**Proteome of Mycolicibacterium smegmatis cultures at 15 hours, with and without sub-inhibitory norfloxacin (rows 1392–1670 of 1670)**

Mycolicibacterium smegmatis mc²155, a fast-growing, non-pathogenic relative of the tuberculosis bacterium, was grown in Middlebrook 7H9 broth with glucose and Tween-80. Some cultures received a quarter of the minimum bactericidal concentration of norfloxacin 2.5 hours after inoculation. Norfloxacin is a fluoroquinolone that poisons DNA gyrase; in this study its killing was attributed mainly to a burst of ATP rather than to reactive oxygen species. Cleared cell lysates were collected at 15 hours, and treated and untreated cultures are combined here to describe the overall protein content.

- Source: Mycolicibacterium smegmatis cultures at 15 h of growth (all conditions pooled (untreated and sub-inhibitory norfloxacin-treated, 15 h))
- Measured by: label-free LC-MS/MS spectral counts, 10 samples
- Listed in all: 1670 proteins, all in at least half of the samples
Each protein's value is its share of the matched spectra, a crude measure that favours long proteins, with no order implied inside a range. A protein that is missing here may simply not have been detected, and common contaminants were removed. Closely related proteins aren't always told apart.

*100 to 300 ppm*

| Symbol | Description |
| --- | --- |
| MSMEG_0637 | iron-sulfur binding oxidoreductase |

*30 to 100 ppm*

| Gene | Name |
| --- | --- |
| argB | Acetylglutamate kinase |
| coaBC | Coenzyme A biosynthesis bifunctional protein CoaBC |
| cobA | uroporphyrin-III C-methyltransferase |
| cobM | precorrin-4 C11-methyltransferase |
| cynS | cyanate hydratase |
| dapB | dihydrodipicolinate reductase, N-terminus domain protein |
| dapF | Diaminopimelate epimerase |
| dprE1 | Decaprenylphosphoryl-beta-D-ribose oxidase |
| egtE | Probable hercynylcysteine sulfoxide lyase |
| espG1 | ESX-1 secretion-associated protein EspG1 |
| fabG | 3-oxoacyl-(acyl-carrier-protein) reductase |
| fbiD | Phosphoenolpyruvate guanylyltransferase |
| folP | dihydropteroate synthase |
| ftsE | cell division ATP-binding protein FtsE |
| galT | galactose-1-phosphate uridylyltransferase |
| glfT2 | Galactofuranosyltransferase GlfT2 |
| glgM | Alpha-maltose-1-phosphate synthase |
| glmU | Bifunctional protein GlmU |
| hisH | imidazole glycerol phosphate synthase, glutamine amidotransferase subunit |
| hpt | hypoxanthine phosphoribosyltransferase |
| hutI | Imidazolonepropionase |
| hypB | hydrogenase accessory protein HypB |
| hypE | hydrogenase expression/formation protein HypE |
| kshB | 3-ketosteroid-9-alpha-monooxygenase, ferredoxin reductase component |
| lerK | L-erythrulose 1-kinase |
| lipA | Lipoyl synthase |
| lipB | Octanoyltransferase |
| mdcC | malonate decarboxylase acyl carrier protein |
| mgtE | magnesium transporter |
| miaB | tRNA-2-methylthio-N(6)-dimethylallyladenosine synthase |
| mmpL4b | putative transport protein |
| MSMEG_0052 | Uncharacterized protein |
| MSMEG_0089 | chromosome condensation protein |
| MSMEG_0129 | cyclase/dehydrase family protein |
| MSMEG_0143 | probable conserved mce associated membrane protein |
| MSMEG_0214 | L-sorbosone dehydrogenase |
| MSMEG_0272 | propanediol utilization protein PduA |
| MSMEG_0291 | Dioxygenase, TauD/TfdA family protein |
| MSMEG_0363 | TetR-family protein regulatory protein |
| MSMEG_0370 | Nuclease |
| MSMEG_0391 | Rmt3 protein |
| MSMEG_0408 | type I modular polyketide synthase |
| MSMEG_0466 | Metallopeptidase DUF4344 |
| MSMEG_0484 | Formamidase |
| MSMEG_0505 | probable sugar ABC transporter, substrate-binding protein, putative |
| MSMEG_0535 | GntR-family protein transcriptional regulator |
| MSMEG_0608 | glyoxalase family protein |
| MSMEG_0638 | Conserved hypothetical proline and threonine rich protein |
| MSMEG_0679 | DUF7159 domain-containing protein |
| MSMEG_0696 | alanine-rich protein |
| MSMEG_0767 | Lumazine-binding protein |
| MSMEG_0779 | short-chain dehydrogenase/reductase SDR |
| MSMEG_0839 | ATP-dependent protease La (LON) domain subfamily protein |
| MSMEG_0858 | cell division control protein Cdc48 |
| MSMEG_0862 | molybdopterin biosynthesis protein MoeA |
| MSMEG_0866 | DNA or RNA helicase of superfamily protein II |
| MSMEG_0887 | Chorismate synthase |
| MSMEG_0889 | succinic semialdehyde dehydrogenase |
| MSMEG_0902 | Cyclopropane-fatty-acyl-phospholipid synthase 1 |
| MSMEG_0915 | polyphosphate kinase 2 superfamily protein |
| MSMEG_0924 | Hydrolase, carbon-nitrogen family protein |
| MSMEG_0938 | DUF3109 family protein |
| MSMEG_0944 | DNA binding domain, excisionase family protein |
| MSMEG_1001 | Acetyltransferase, gnat family protein, putative |
| MSMEG_1017 | Glutaredoxin-like protein NrdH |
| MSMEG_1027 | Luciferase-like domain-containing protein |
| MSMEG_1061 | phosphohydrolase |
| MSMEG_1077 | Cell entry (Mce) related family protein |
| MSMEG_1078 | Hydrolase |
| MSMEG_1114 | short chain dehydrogenase |
| MSMEG_1120 | nitrilase/cyanide hydratase and apolipoprotein N-acyltransferase |
| MSMEG_1180 | N-carbamoyl-L-amino acid hydrolase |
| MSMEG_1216 | ABC-type transport system periplasmic substrate-binding protein |
| MSMEG_1226 | sulfatase-modifying factor 1 |
| MSMEG_1245 | phosphoadenosine phosphosulfate reductase |
| MSMEG_1294 | 2-oxo-4-hydroxy-4-carboxy-5-ureidoimidazoline decarboxylase |
| MSMEG_1349 | dgpf domain family protein |
| MSMEG_1356 | DinB superfamily protein |
| MSMEG_1366 | ABC transporter, ATP-binding protein |
| MSMEG_1378 | 1-phosphofructokinase |
| MSMEG_1430 | transcriptional regulator, TetR family protein |
| MSMEG_1451 | arylsulfatase |
| MSMEG_1514 | Luciferase-like domain-containing protein |
| MSMEG_1516 | thioredoxin reductase |
| MSMEG_1531 | Zinc finger CGNR domain-containing protein |
| MSMEG_1563 | short-chain dehydrogenase/reductase SDR |
| MSMEG_1604 | FAD dependent oxidoreductase |
| MSMEG_1629 | Uncharacterized protein |
| MSMEG_1638 | Roadblock/LC7 domain protein |
| MSMEG_1655 | Hydrolase, alpha/beta fold family protein, putative |
| MSMEG_1771 | Methylase, putative |
| MSMEG_1803 | RsbW protein |
| MSMEG_1811 | Nucleoside triphosphate pyrophosphatase |
| MSMEG_1827 | Hydrolase, nudix family protein, putative |
| MSMEG_1887 | PASTA domain-containing protein |
| MSMEG_1921 | SEC-C motif domain protein |
| MSMEG_1929 | Uncharacterized protein |
| MSMEG_1940 | Hydrolase, alpha/beta fold family protein |
| MSMEG_1954 | ABC1 family protein |
| MSMEG_1961 | ESX-1 secretion-associated protein EspA/EspE-like domain-containing protein |
| MSMEG_2019 | short-chain dehydrogenase/reductase SDR |
| MSMEG_2038 | Monooxygenase, flavin-binding family protein |
| MSMEG_2048 | alcohol dehydrogenase |
| MSMEG_2068 | DUF6285 domain-containing protein |
| MSMEG_2132 | acyl carrier protein Acp |
| MSMEG_2192 | PAS domain-containing protein |
| MSMEG_2261 | DUF1641 domain-containing protein |
| MSMEG_2434 | SnoaL-like domain-containing protein |
| MSMEG_2443 | DUF2469 family protein |
| MSMEG_2475 | putative oxidoreductase YdbC |
| MSMEG_2500 | Uncharacterized protein |
| MSMEG_2553 | transcriptional regulator, TetR family protein |
| MSMEG_2620 | Glyoxalase-like domain-containing protein |
| MSMEG_2630 | DHH family protein |
| MSMEG_2661 | domain of unknown function (306) family protein |
| MSMEG_2667 | HpcH/HpaI aldolase/citrate lyase family protein, putative |
| MSMEG_2687 | carveol dehydrogenase |
| MSMEG_2733 | Uncharacterized protein |
| MSMEG_2736 | GTP-binding protein |
| MSMEG_2761 | putative secreted alanine rich protein |
| MSMEG_2768 | OB-fold nucleic acid binding domain protein |
| MSMEG_2788 | ATP/GTP-binding integral membrane protein |
| MSMEG_2800 | NADPH-dependent fmn reductase |
| MSMEG_2924 | permease binding-protein component |
| MSMEG_2932 | HIT family protein hydrolase |
| MSMEG_2942 | glyoxalase/bleomycin resistance protein/dioxygenase superfamily protein |
| MSMEG_2956 | NAD dependent epimerase/dehydratase family protein |
| MSMEG_3024 | NovD |
| MSMEG_3026 | Putative pre-16S rRNA nuclease |
| MSMEG_3042 | PyrR bifunctional protein |
| MSMEG_3094 | Oxidoreductase, zinc-binding dehydrogenase family protein |
| MSMEG_3108 | ABC transporter, ATPase subunit |
| MSMEG_3114 | Photosystem I assembly BtpA |
| MSMEG_3137 | oxidoreductase |
| MSMEG_3140 | ABC transporter ATP-binding protein, possibly in EF-3 subfamily protein |
| MSMEG_3142 | HTH-type transcriptional repressor AcnR |
| MSMEG_3215 | ABC-type molybdenum transport system, ATPase component/photorepair protein PhrA |
| MSMEG_3216 | peroxiredoxin Q |
| MSMEG_3222 | prolipoprotein diacylglyceryl transferase |
| MSMEG_3225 | ferredoxin-dependent glutamate synthase 1 |
| MSMEG_3244 | Uncharacterized protein |
| MSMEG_3278 | DUF385 domain-containing protein |
| MSMEG_3281 | spermidine/putrescine ABC transporter ATP-binding subunit |
| MSMEG_3328 | Uncharacterized protein |
| MSMEG_3356 | Deazaflavin-dependent nitroreductase family protein |
| MSMEG_3426 | short chain dehydrogenase |
| MSMEG_3470 | NAD-dependent epimerase/dehydratase |
| MSMEG_3580 | antigen 85-C |
| MSMEG_3637 | CBS domain protein |
| MSMEG_3646 | transcriptional regulator, MerR family protein |
| MSMEG_3663 | oxidoreductase |
| MSMEG_3786 | D-amino acid deaminase |
| MSMEG_3843 | Benzoylsuccinyl-CoA thiolase |
| MSMEG_3844 | lipid-transfer protein |
| MSMEG_3846 | phosphotransferase enzyme family protein |
| MSMEG_3848 | para-nitrobenzyl esterase |
| MSMEG_3863 | pyridoxamine 5'-phosphate oxidase family protein |
| MSMEG_3873 | cobalamin biosynthesis protein cobIJ |
| MSMEG_3880 | nitrilase/cyanide hydratase and apolipoprotein N-acyltransferase |
| MSMEG_3882 | glyoxalase family protein |
| MSMEG_3883 | 5'-3' exonuclease |
| MSMEG_3885 | DEAD/DEAH box helicase |
| MSMEG_3904 | LppK protein |
| MSMEG_4014 | N-carbamoyl-L-amino acid amidohydrolase |
| MSMEG_4042 | transcriptional regulator, GntR family protein |
| MSMEG_4059 | haloacid dehalogenase, type II |
| MSMEG_4084 | putative acyl-CoA dehydrogenase |
| MSMEG_4117 | 2-deoxy-D-gluconate 3-dehydrogenase |
| MSMEG_4121 | GntR-family protein transcriptional regulator |
| MSMEG_4128 | Methyltransferase type 12 domain-containing protein |
| MSMEG_4162 | Dihydrodipicolinate synthase family protein |
| MSMEG_4199 | Phospholipid-binding protein, PBP family |
| MSMEG_4251 | cyclase/dehydrase |
| MSMEG_4287 | integral membrane protein |
| MSMEG_4349 | Conserved hypothetical proline rich protein |
| MSMEG_4353 | Uncharacterized protein |
| MSMEG_4366 | serine/threonine-protein kinase PknD |
| MSMEG_4382 | dehydrogenase/reductase SDR family protein member 10 |
| MSMEG_4484 | putative conserved transmembrane protein |
| MSMEG_4487 | ferric uptake regulation protein |
| MSMEG_4495 | CBS domain protein |
| MSMEG_4518 | Alpha-helical coiled-coil protein |
| MSMEG_4538 | cysteine desulphurase, SufS |
| MSMEG_4561 | ABC Fe3+-siderophores transporter, periplasmic binding protein |
| MSMEG_4572 | DNA polymerase III, delta subunit |
| MSMEG_4579 | phosphoglycerate mutase family protein |
| MSMEG_4583 | ATPase associated with various cellular activities |
| MSMEG_4687 | cytosine deaminase |
| MSMEG_4713 | HpcH/HpaI aldolase/citrate lyase family protein |
| MSMEG_4717 | Carboxyl transferase domain protein |
| MSMEG_4745 | ErfK/YbiS/YcfS/YnhG family protein |
| MSMEG_4834 | L-carnitine dehydratase/bile acid-inducible protein F |
| MSMEG_4847 | transcriptional regulator, TetR family protein |
| MSMEG_4884 | Uncharacterized protein |
| MSMEG_4948 | Sua5/YciO/YrdC/YwlC family protein |
| MSMEG_4974 | rrf2 family protein (putative transcriptional regulator) |
| MSMEG_5020 | acetoin(diacetyl) reductase |
| MSMEG_5045 | D-2-hydroxyglutarate dehydrogenase |
| MSMEG_5054 | ABC transporter, quaternary amine uptake transporter (QAT) family protein, substrate-binding protein |
| MSMEG_5062 | General stress protein 17M-like domain-containing protein |
| MSMEG_5136 | helix-turn-helix motif |
| MSMEG_5148 | CTP pyrophosphohydrolase |
| MSMEG_5238 | DUF4245 domain-containing protein |
| MSMEG_5243 | helix-turn-helix motif |
| MSMEG_5267 | glutaryl-CoA dehydrogenase |
| MSMEG_5281 | LpqV protein |
| MSMEG_5285 | Phospholipase, patatin family protein |
| MSMEG_5319 | alkylhydroperoxidase AhpD core |
| MSMEG_5413 | exopolyphosphatase |
| MSMEG_5440 | deoxyribonuclease |
| MSMEG_5484 | Uncharacterized protein |
| MSMEG_5494 | acyl-CoA dehydrogenase fadE12 |
| MSMEG_5509 | Metallo-beta-lactamase domain-containing protein |
| MSMEG_5554 | antar domain protein |
| MSMEG_5574 | substrate binding protein |
| MSMEG_5594 | ferredoxin-dependent glutamate synthase |
| MSMEG_5615 | DUF985 domain-containing protein |
| MSMEG_5671 | YbaK/prolyl-tRNA synthetase associated region |
| MSMEG_5688 | regulatory protein, MarR |
| MSMEG_5728 | polysaccharide deacetylase family protein |
| MSMEG_5750 | Uncharacterized protein |
| MSMEG_5797 | DUF3073 domain-containing protein |
| MSMEG_5862 | short chain dehydrogenase |
| MSMEG_5865 | Nuclear transport factor 2 family protein |
| MSMEG_5885 | short chain dehydrogenase |
| MSMEG_5894 | Mammalian cell entry protein |
| MSMEG_5898 | virulence factor Mce family protein |
| MSMEG_5922 | lipid-transfer protein |
| MSMEG_6059 | IrpA |
| MSMEG_6092 | Lsr2 protein |
| MSMEG_6145 | Uncharacterized protein |
| MSMEG_6176 | 2-dehydro-3-deoxy-6-phosphogalactonate aldolase |
| MSMEG_6180 | secreted protein |
| MSMEG_6197 | diaminopimelate decarboxylase |
| MSMEG_6227 | transcriptional regulator, PadR family protein |
| MSMEG_6258 | nitroreductase family protein |
| MSMEG_6277 | cobyric acid synthase |
| MSMEG_6278 | metallo-beta-lactamase superfamily protein, putative |
| MSMEG_6288 | Transmembrane protein |
| MSMEG_6309 | ABC transporter, ATP-binding protein |
| MSMEG_6317 | lipolytic enzyme, G-D-S-L |
| MSMEG_6320 | diol dehydrase gamma subunit |
| MSMEG_6321 | glycerol dehydratase large subunit |
| MSMEG_6395 | DUF732 domain-containing protein |
| MSMEG_6396 | antigen 85-C |
| MSMEG_6482 | secreted protein |
| MSMEG_6558 | putative enoyl-CoA hydratase |
| MSMEG_6560 | acyl dehydratase |
| MSMEG_6601 | Protein kinase |
| MSMEG_6603 | NADH:flavin oxidoreductase/nadh oxidase |
| MSMEG_6645 | 2-methylcitrate dehydratase 2 |
| MSMEG_6692 | putative glutamine-binding periplasmic protein |
| MSMEG_6720 | epoxide hydrolase |
| MSMEG_6750 | EvbL |
| MSMEG_6780 | phenazine biosynthesis protein PhzF |
| MSMEG_6887 | amidohydrolase family protein |
| MSMEG_6911 | ABC transporter, ATP-binding protein GluA |
| MSMEG_6919 | proline-rich 28 kDa antigen |
| murD | UDP-N-acetylmuramoylalanine--D-glutamate ligase |
| nadD | Probable nicotinate-nucleotide adenylyltransferase |
| pheA | Prephenate dehydratase |
| phoP | DNA-binding response regulator PhoP |
| ponA1 | Penicillin-binding protein 1A |
| ppm1 | Polyprenol monophosphomannose synthase |
| purM | phosphoribosylformylglycinamidine cyclo-ligase |
| recB | RecBCD enzyme subunit RecB |
| rhaD | rhamnulose-1-phosphate aldolase/alcohol dehydrogenase |
| rpmF | Large ribosomal subunit protein bL32 |
| rsmH | Ribosomal RNA small subunit methyltransferase H |
| saeA | Putative ESX-1 scaffolding and assembly protein SaeA |
| sdaA | L-serine ammonia-lyase |
| sun | ribosomal RNA small subunit methyltransferase B |
| tatB | Sec-independent protein translocase protein TatB |
| tgt | queuine tRNA-ribosyltransferase |
| translocase |  |
| uppS | Decaprenyl diphosphate synthase |
| uvrB | excinuclease ABC, B subunit |
| xth | exodeoxyribonuclease III |